HexCer 18:1;O3/26:0;O

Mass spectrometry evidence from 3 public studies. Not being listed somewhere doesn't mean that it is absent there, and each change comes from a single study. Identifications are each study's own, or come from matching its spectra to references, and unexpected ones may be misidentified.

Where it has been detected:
• aerial parts (Arabidopsis thaliana) — 1 study
• fruit (Fragaria x ananassa) — 1 study
• stool (Homo sapiens) — 1 study
• leaf (Lactuca sativa) — 1 study
• fruit (Malus domestica) — 1 study
• leaf (Ocimum basilicum) — 1 study
• aerial parts (Oryza sativa) — 1 study
• fruit (Solanum lycopersicum) — 1 study
• aerial parts (Solanum melongena) — 1 study